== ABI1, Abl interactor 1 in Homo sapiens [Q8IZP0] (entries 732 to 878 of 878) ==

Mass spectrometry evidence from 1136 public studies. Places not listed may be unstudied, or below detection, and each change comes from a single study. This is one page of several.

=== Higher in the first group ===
extracellular vesicles from human HEK-293T cells; TSPAN2 overexpression vs CD63 overexpression: 1.6× (n=3)
human induced pluripotent stem cells undergoing hepatogenic differentiation; day 12 of HC3X differentiation vs day 0 undifferentiated: 1.8× (n=4)
human induced pluripotent stem cells undergoing hepatogenic differentiation; day 20 of HC3X differentiation vs day 0 undifferentiated: 1.9× (n=4)
human hiPSC-derived Ngn2-induced neurons vs human hiPSCs; Ngn2-induced neurons (18 days) vs hiPSCs: 1.8× (n=2)
human iPSC-derived endothelial cells vs human induced pluripotent stem cells; iPSC-derived endothelial cells (day 21) vs undifferentiated iPSCs: 2.9× (n=3)
human induced pluripotent stem cells differentiated into keratinocytes in culture; day 17 of differentiation vs day 0: 1.8× (n=5)
lysosomes isolated by Lyso-IP from human K562 CRISPRi cells (total lysosomal extract); MYLIP knockdown vs non-targeting control: 1.4× (n=3)
lysosomes isolated by Lyso-IP from human K562 CRISPRi cells (total lysosomal extract); ATP6V1E1 knockdown vs non-targeting control: 1.5× (n=3)
formalin-fixed paraffin-embedded liver tissue from patients with hepatocellular carcinoma; lymphocyte-rich hepatocellular carcinoma vs adjacent normal tissue: 1.7× (n=13)
human LNCaP cells grown in charcoal-stripped serum medium; 10 nM R1881 vs ethanol vehicle: 1.7× (n=3)
human LUHMES cells differentiated towards neurons in culture; day 15 of differentiation vs day 0, wild type: 1.9× (n=3)
monocyte-derived myeloid cells from healthy human blood donors vs monocytes from healthy human blood donors; M1 macrophages vs monocytes: 2.3× (n=3)
monocyte-derived myeloid cells from healthy human blood donors vs monocytes from healthy human blood donors; M2 macrophages vs monocytes: 2.4× (n=3)
human MDA-MB-231 breast cancer cells vs human MCF-10A breast epithelial cells; MDA-MB-231 triple-negative breast cancer cells vs non-tumorigenic MCF-10A cells: 2.2× (n=9)
pancreatic cells differentiated in vitro from human embryonic stem cell line HUES8; day 59 duct-like organoids vs day 13 pancreatic progenitors: 1.6× (n=3)
single human PC3 prostate cancer cells; cisplatin-induced drug-resistant cells vs parental: 2.7× (n=72)
human ReNcell neural stem cells differentiated into neurons; day 8 vs day 0 of neuronal induction, 2D culture: 1.7× (n=2)
human ReNcell neural stem cells differentiated into neurons; day 18 vs day 0 of neuronal induction, 2D culture: 1.7× (n=2)
PMA-differentiated human THP-1 macrophages vs human THP-1 cells; PMA-differentiated M0 macrophages vs undifferentiated THP-1 monocytes: 1.7× (n=3)
human naive pluripotent stem cells differentiated in 2D culture toward trophectoderm; 2% DMSO vs N2B27 medium without DMSO: 1.6×

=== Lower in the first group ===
primary B cells isolated from human peripheral blood and cultured; EBV infection (2 days) vs uninfected: 1.4× (n=3)
primary B cells isolated from human peripheral blood and cultured; EBV infection (4 days) vs uninfected: 2.5× (n=3)
primary B cells isolated from human peripheral blood and cultured; EBV infection (7 days) vs uninfected: 2.4× (n=3)
primary B cells isolated from human peripheral blood and cultured; EBV infection (14 days) vs uninfected: 2.5× (n=3)
primary B cells isolated from human peripheral blood and cultured; EBV infection (28 days) vs uninfected: 2.5× (n=3)
large extracellular vesicles isolated from blood plasma of healthy adults; 7 days storage vs immediate processing, citrate tube: 6.7× (n=3)
adipocytes differentiated in culture from stromal vascular fraction cells of human subcutaneous adipose tissue; rosiglitazone vs solvent control: 1.6× (n=7)
esophageal biopsies from humans; Barrett's esophagus vs normal esophagus: 2.6× (n=5)
H9 human embryonic stem cells differentiating into induced neurons by NGN2 induction; day 8 vs day 0 of neuronal differentiation: 1.5× (n=2)
H9 human embryonic stem cells differentiating into induced neurons by NGN2 induction; day 10 vs day 0 of neuronal differentiation: 1.6× (n=2)
human induced pluripotent stem cells 201B7 vs human dermal fibroblasts HDF1388 in culture; iPSC 201B7 vs parental dermal fibroblasts: 4.4× (n=3)
small extracellular vesicles from the supernatant of human iPSC-derived astrocytes; JC polyomavirus infection (day 21) vs mock infection: 1.6× (n=4)
small extracellular vesicles from the supernatant of human iPSC-derived astrocytes; JC polyomavirus infection (day 28) vs mock infection: 1.8× (n=4)
human Ff-I01 iPSCs differentiated into hepatocyte-like cells in 2D culture; day 7 of differentiation vs day 0 iPSCs: 1.4× (n=3)
human K029A melanoma cells; chronic BRAF-inhibitor resistant vs parental, both DMSO-treated: 1.5× (n=3)
human K562 chronic myeloid leukemia cells and their imatinib-resistant derivative ImR; imatinib-resistant ImR vs parental K562, both drug-free: 1.4× (n=4)
immortalized human KM155C25 skeletal muscle satellite cells; differentiation day 3 (72 h) vs proliferating myoblasts (day -1): 1.7× (n=3)
immortalized human KM155C25 skeletal muscle satellite cells; differentiation day 4 (96 h) vs proliferating myoblasts (day -1): 2× (n=3)
human LNCaP prostate cancer cells vs human RWPE-1 benign prostate epithelial cells; LNCaP prostate cancer cells vs benign RWPE-1 cells, both in MEM: 2.2× (n=3)
human PC3 prostate cancer cells vs human RWPE-1 benign prostate epithelial cells; PC3 prostate cancer cells vs benign RWPE-1 cells, both in MEM: 2.1× (n=3)
in vitro stimulated primary human T cells; chronic vs acute stimulation at day 8: 1.8× (n=3)
extracellular vesicles from human U266 multiple myeloma cells vs extracellular vesicles from human MM.1s multiple myeloma cells; U266 EVs vs MM.1s EVs: 5× (n=3)

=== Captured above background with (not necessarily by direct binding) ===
streptavidin pull-downs from human 16HBE bronchial epithelial cells; CAR-BirA BioID vs control construct: quantified only in CAR-BirA (n=4)
streptavidin pull-downs of biotinylated proteins from CD9-knockout human A549 lung epithelial cells; CD9-TurboID vs cytosolic TurboID, 30 min biotin: quantified only in CD9 uninfected 30 min (n=3)
co-immunoprecipitations from human A549-ACE2 cells; anti-SND1 pull-down vs IgG, uninfected cells: 3× (n=2)
co-immunoprecipitations from human A549-ACE2 cells; anti-SND1 pull-down vs IgG, SARS-CoV-2 infected cells: 3.4× (n=2)
immunoprecipitates from human chronic lymphocytic leukemia cells vs immunoprecipitates from human B-cell lysates; TCL1A antibody pull-down vs IgG isotype control: 2.7× (n=3)
RNA pull-downs from nuclear extract of human cultured cells; modified AMANZI A RNA pull-down vs sense control RNA pull-down: 2.7× (n=3)
RNA pull-downs from nuclear extract of human cultured cells; AMANZI G RNA pull-down vs sense control RNA pull-down: 3.2× (n=3)
anti-FLAG pull-downs from human HCT116 cells; FLAG-ABI1 pull-down vs empty vector: 20× (n=7)
BirA*-FLAG bait BioID streptavidin pull-downs from human Flp-In T-REx 293 cells; Kir2.1 wild-type BioID vs transmembrane control BioID: 9.3× (n=3)
streptavidin pull-downs of biotinylated proteins from human Flp-In T-REx 293 cells expressing TurboID fusions; TurboID-TMEM192 vs cytosolic TurboID-NES, both after starvation and replenishment: 2.3× (n=3)
human 293T cells expressing APEX2 alone or APEX2-tagged ER exit site components; APEX2-SEC13 vs APEX2 alone, in parental cells: quantified only in PAR SEC13 (n=4)
human 293T cells expressing APEX2 alone or APEX2-tagged ER exit site components; APEX2-SEC23B vs APEX2 alone, in parental cells: quantified only in PAR SEC23B (n=4)
human 293T cells expressing APEX2 alone or APEX2-tagged ER exit site components; APEX2-SEC13 vs APEX2 alone, in TECPR2 mutant cells: quantified only in MUT SEC13 (n=4)
streptavidin pull-downs from human HEK293T (Flp-In T-REx 293) cells with tetracycline-induced expression of the biotin ligase BirA*, grown with biotin; PSMC2-BirA* pull-down vs BirA* alone: 6.3× (n=4)
streptavidin pull-downs of biotinylated proteins from human HEK293T cells; APEX2-HspB2 with equimolar HspB3 vs APEX2-NLS control: 3.2× (n=2)
streptavidin pull-downs of biotinylated proteins from human HEK293 T-REx cells expressing miniTurboID-V5; PRICKLE2 miniTurboID vs miniTurboID alone: 3.9× (n=5)
FLAG-PC tandem affinity purifications from human MCF10A cells expressing FLAG-GFP PPP2R1A; WSC tandem affinity purification vs control purification: quantified only in WSC purification (n=2)
anti-MFN2 immunoprecipitations from human MShef11 embryonic stem cells vs anti-IgG control immunoprecipitations from human MShef11 embryonic stem cells; MFN2 pull-down vs IgG control pull-down, in wild-type cells: 2.7× (n=3)
streptavidin pull-downs of biotin-phenol-labeled proteins from human UW228 medulloblastoma cells expressing FRS2 fusions; FRS2-APEX2 pull-down vs FRS2-mNeonGreen no-APEX control, in serum-free medium: 2× (n=3)

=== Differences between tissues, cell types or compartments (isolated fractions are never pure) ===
Homo sapiens; embryonal carcinoma cells vs foreskin fibroblasts: quantified only in Fibroblasts (n=3)
Homo sapiens A549 cells; late vs early endosomes, infected without amphotericin B: 1.9× lower (n=3)
Homo sapiens; primary adipocytes vs stromal vascular fraction: 1.7× lower (n=7)
extracellular vesicles isolated by density gradient from postmortem brain tissue of individuals with Alzheimer's disease; density fraction 8 vs fraction 1: 2.1× lower (n=5)
Homo sapiens cardiac progenitor cells extracellular vesicles; P1 subpopulation vs unfractionated bulk sEVs: 2.2× higher (n=4)
Homo sapiens CD4+ T cells; nucleus vs cytosol, resting cells: 3.9× lower (n=3)
Homo sapiens CD4+ T cells; membrane/organelle fraction vs cytosol, resting cells: 2.5× lower (n=3)
cortical brain tissue of healthy adult humans; isolated cerebral vessels vs bulk cortical tissue: 2.6× lower (n=4)
Homo sapiens; embryonic stem cells vs foreskin fibroblasts: quantified only in Fibroblasts (n=3)
laser-capture microdissected formalin-fixed lung tissue from humans; epithelium overlying fibroblastic foci vs IPF alveoli: 1.6× lower (n=11)
Homo sapiens; foreskin fibroblasts vs H9 embryonic stem cells: 1.6× higher (n=3)
Homo sapiens foreskin fibroblasts; nuclear vs cytoplasmic fraction, mock-infected: 1.9× lower (n=3)
Homo sapiens; hepatic stellate cells vs hepatocytes: 5.1× higher (n=3)
Homo sapiens; HT-29 cells vs iPSCs: 1.8× higher (n=3)
Homo sapiens; HUVECs vs iPSCs: 2.1× higher (n=3)
Homo sapiens iPSC-derived cortical neurons; neurites vs somata, wild-type ZNF804A: 2.9× higher (n=5)
extracellular vesicles from conditioned medium of human Jurkat cells; 100,000 g pellet vs 10,000 g pellet: 7.4× higher (n=3)
Homo sapiens; KURAMOCHI vs OVSAHO cells: 1.7× higher (n=6)
Homo sapiens; KURAMOCHI vs NIHOVCAR3 cells: 2.6× higher (n=6)
Homo sapiens; low-density vs normal-density neutrophils, both from G-CSF-treated donors: 4.1× lower (n=6)
extracellular vesicles from human MDA-MB-231 breast cancer cells; MoVes vs small EVs: 1.9× lower (n=3)
Homo sapiens; PC3 vs 22RV1 cells, both vehicle controls in full medium: 1.8× lower (n=2)
Homo sapiens trophectoderm stem cells; extracellular vesicles vs whole cell lysate: 3.1× higher (n=6)
Homo sapiens; visceral vs subcutaneous adipose tissue: 1.6× lower (n=32)

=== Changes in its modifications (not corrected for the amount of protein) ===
S183 phosphorylation (Q8IZP0): washed blood platelets from healthy adult volunteers; CRP-XL (10 µg/ml, 5 min) vs resting: 1.4× lower (n=5)
S183 phosphorylation (Q8IZP0): human H1975 lung adenocarcinoma cells; osimertinib-resistant AZR3 vs sensitive parental, both treated with 50 nM osimertinib for 1 h: 3× lower (n=3)
S183 phosphorylation (Q8IZP0): human H1975 lung adenocarcinoma cells; osimertinib-resistant AZR4 vs sensitive parental, both treated with 50 nM osimertinib for 1 h: 2.6× lower (n=3)
S183 phosphorylation (Q8IZP0): human HMEC-1 microvascular endothelial cells; calcium ionophore-derived EVs (30 min) vs PBS: 2× lower (n=3)
S183 phosphorylation (Q8IZP0): human Jurkat T cells; activation for 15 min vs unstimulated: 2.2× higher (n=3)
S183 phosphorylation (Q8IZP0): human Jurkat T cells; activation for 6 h vs unstimulated: 2.4× higher (n=3)
S183 phosphorylation (Q8IZP0): human Jurkat T cells; activation for 18 h vs unstimulated: 2.6× higher (n=3)
S183 phosphorylation (Q8IZP0): human retinal pigment epithelial cells; okadaic acid vs untreated: 1.4× lower (n=3)
S183 phosphorylation (Q8IZP0): differentiated human SGBS adipocytes at day 12 vs human SGBS preadipocytes; differentiated adipocytes (solvent) vs preadipocytes: 2× lower (n=4)
S183 phosphorylation (Q8IZP0): human SW837 colorectal cancer cells; MRTX1257 (72 h) vs DMSO: 1.4× higher (n=4)
S187 phosphorylation (Q8IZP0): differentiated human SGBS adipocytes at day 12 vs human SGBS preadipocytes; differentiated adipocytes (solvent) vs preadipocytes: 1.6× lower (n=4)
S216 phosphorylation (Q8IZP0): human BL-2 Burkitt lymphoma cells; 30 min anti-IgM stimulation vs unstimulated, both with DMSO solvent: 2.1× lower (n=2)
S216 phosphorylation (Q8IZP0): human cardiac myocytes (HCM) in culture; 10% serum (10 min) vs untreated: 1.7× lower (n=4)
S216 phosphorylation (Q8IZP0): human PANC-1 pancreatic carcinoma cells; vvDD-IL2 vaccinia virus infection vs mock: 1.7× lower (n=4)
S216 phosphorylation (Q8IZP0): human skin-derived mast cells cultured from skin; SCF (30 min) vs untreated: quantified only in SCF 30 min (n=3)
S216 phosphorylation (Q8IZP0): human skin-derived mast cells cultured from foreskin tissue; SCF (30 min) vs untreated: quantified only in SCF 30 min (n=3)
S216 phosphorylation (Q8IZP0): human SW-480 colorectal adenocarcinoma cells; LB-100 (4 µM, 12 h) vs untreated: 2.5× higher (n=4)
S222 phosphorylation (Q8IZP0): human BL-2 Burkitt lymphoma cells; 30 min anti-IgM stimulation vs unstimulated, both with DMSO solvent: 2.9× higher (n=2)
S222 phosphorylation (Q8IZP0): washed blood platelets from healthy adult volunteers; CRP-XL (10 µg/ml, 5 min) vs resting: 14× higher (n=5)
S222 phosphorylation (Q8IZP0): human BT-474 cells; 10% serum (10 min) vs untreated: 6.4× lower (n=4)
S222 phosphorylation (Q8IZP0): human Jurkat T cells; activation for 15 min vs unstimulated: 3.3× higher (n=3)
S222 phosphorylation (Q8IZP0): human MCF7 breast cancer cells; tamoxifen-resistant (TAMR) vs parental, both serum-starved and unstimulated: 4× higher (n=3)
S222 phosphorylation (Q8IZP0): human retinal pigment epithelial cells; okadaic acid vs untreated: 1.5× higher (n=3)
S222 phosphorylation (Q8IZP0): human skin-derived mast cells cultured from skin; SCF (8 min) vs untreated: quantified only in SCF 8 min (n=3)
S225 phosphorylation (Q8IZP0): human 59M ovarian cancer cells; CT45 siRNA vs control siRNA, untreated: 2.2× lower (n=4)
S225 phosphorylation (Q8IZP0): human OVCAR5 ovarian cancer cells; cisplatin for 24 h vs untreated, V5-CT45 cells: 5.2× lower (n=4)
S225 phosphorylation (Q8IZP0): human skin-derived mast cells cultured from skin; SCF (30 min) vs untreated: 2.3× lower (n=3)
S225 phosphorylation (Q8IZP0): human skin-derived mast cells cultured from foreskin tissue; SCF (30 min) vs untreated: 2.3× lower (n=3)
S231 phosphorylation (Q8IZP0): human BL-2 Burkitt lymphoma cells; 30 min anti-IgM stimulation vs unstimulated, both with DMSO solvent: 1.8× higher (n=2)
S231 phosphorylation (Q8IZP0): human MIA PaCa-2 pancreatic cancer cells; MRTX1257 (24 h) vs DMSO: 1.6× higher (n=4)
S231 phosphorylation (Q8IZP0): human MM.1S multiple myeloma cells; z-VAD-FMK added to carfilzomib vs carfilzomib alone: 2.2× lower (n=3)
S231 phosphorylation (Q8IZP0): human retinal pigment epithelial cells; USP7 inhibitor (4 h) vs untreated: 1.5× higher (n=2)
S231 phosphorylation (Q8IZP0): human retinal pigment epithelial cells; okadaic acid vs untreated: 1.5× higher (n=3)
S231 phosphorylation (Q8IZP0): human RPE1 epithelial cells; DYRK1B-SFB overexpression (doxycycline, 36 h) vs DYRK1B control line: 2.3× higher (n=2)
S231 phosphorylation (Q8IZP0): human pluripotent stem cells differentiating into cerebral organoids; 4 days vs 0 min of differentiation: 1.3× higher (n=4)
S231 phosphorylation (Q8IZP0): human pluripotent stem cells differentiating into cerebral organoids; 8 days vs 0 min of differentiation: 1.7× higher (n=4)
S319 phosphorylation (Q8IZP0): human ML-1 cells; 10% serum (10 min) vs untreated: 2.4× higher (n=4)
S323 phosphorylation (Q8IZP0): human MIA PaCa-2 pancreatic cancer cells; MRTX1257 (24 h) vs DMSO: 1.7× higher (n=4)
S323 phosphorylation (Q8IZP0): differentiated human SGBS adipocytes at day 12; 2 µM rosiglitazone vs solvent control: 4.4× higher (n=4)
S323 phosphorylation (Q8IZP0): differentiated human SGBS adipocytes at day 12 vs human SGBS preadipocytes; differentiated adipocytes (solvent) vs preadipocytes: 4.1× lower (n=4)
S330 phosphorylation (Q8IZP0): human MIA PaCa-2 pancreatic cancer cells; MRTX1257 (24 h) vs DMSO: 2.1× higher (n=4)
T178 phosphorylation (Q8IZP0): differentiated human SGBS adipocytes at day 12 vs human SGBS preadipocytes; differentiated adipocytes (solvent) vs preadipocytes: 1.9× lower (n=4)
T196 phosphorylation (Q8IZP0): human D425 medulloblastoma cells; Prostetin (250 nM, 1 h) vs DMSO, both stimulated with bFGF: 1.4× higher (n=3)
T200 phosphorylation (Q8IZP0): human BL-2 Burkitt lymphoma cells; 30 min anti-IgM stimulation vs unstimulated, both with DMSO solvent: 1.5× lower (n=2)
T200 phosphorylation (Q8IZP0): human HaCaT cells; 10% serum (10 min) vs untreated: 2.1× higher (n=4)
T215 phosphorylation (Q8IZP0): human BT-474 cells; 10% serum (10 min) vs untreated: 1.7× higher (n=4)
T215 phosphorylation (Q8IZP0): differentiated human SGBS adipocytes at day 12; 2 µM rosiglitazone vs solvent control: 2.8× lower (n=4)
T215 phosphorylation (Q8IZP0): differentiated human SGBS adipocytes at day 12 vs human SGBS preadipocytes; differentiated adipocytes (solvent) vs preadipocytes: 2.7× higher (n=4)
T215 phosphorylation (Q8IZP0): human SW-480 colorectal adenocarcinoma cells; LB-100 (4 µM, 12 h) vs untreated: 2.1× higher (n=4)
Y198 tyrosine phosphorylation (Q8IZP0): human DOHH2 B-cell lymphoma cells; CSK inhibitor (120 min) vs DMSO: 2.9× lower (n=3)
Y198 tyrosine phosphorylation (Q8IZP0): human HBL1 B-cell lymphoma cells; CSK inhibitor (120 min) vs DMSO: 1.9× lower (n=3)
Y198 tyrosine phosphorylation (Q8IZP0): human TMD8 B-cell lymphoma cells expressing analog-sensitive CSK-T266G; 3-IB-PP1 (120 min) vs DMSO: 1.6× lower (n=2)
Y198 tyrosine phosphorylation (Q8IZP0): human TMD8 B-cell lymphoma cells; CSK inhibitor (15 min) vs DMSO: 2.1× lower (n=3)
Y213 phosphorylation (Q8IZP0): human cardiac myocytes (HCM) in culture; 10% serum (10 min) vs untreated: 1.6× lower (n=4)
Y213 tyrosine phosphorylation (Q8IZP0): human DOHH2 B-cell lymphoma cells; CSK inhibitor (120 min) vs DMSO: 1.7× lower (n=3)
Y213 phosphorylation (Q8IZP0): human H1975 lung adenocarcinoma cells; osimertinib-resistant AZR4 vs sensitive parental, both DMSO-treated: 1.8× lower (n=3)
Y213 phosphorylation (Q8IZP0): human HaCaT cells; 10% serum (10 min) vs untreated: 1.9× lower (n=4)
Y213 tyrosine phosphorylation (Q8IZP0): human HBL1 B-cell lymphoma cells; CSK inhibitor (120 min) vs DMSO: 2.2× lower (n=3)
Y213 phosphorylation (Q8IZP0): human K562 chronic myeloid leukemia cells and their imatinib-resistant derivative ImR; imatinib vs untreated in K562: 3.7× lower (n=4)
Y213 phosphorylation (Q8IZP0): human ML-1 cells; 10% serum (10 min) vs untreated: 7.3× lower (n=4)
Y213 phosphorylation (Q8IZP0): human OVCAR-8 ovarian cancer cells; brigatinib (2.5 µM, 24 h) vs untreated: 1.8× higher (n=3)
Y23 phosphorylation (Q8IZP0): human K562 chronic myeloid leukemia cells and their imatinib-resistant derivative ImR; imatinib vs untreated in K562: 2.2× lower (n=4)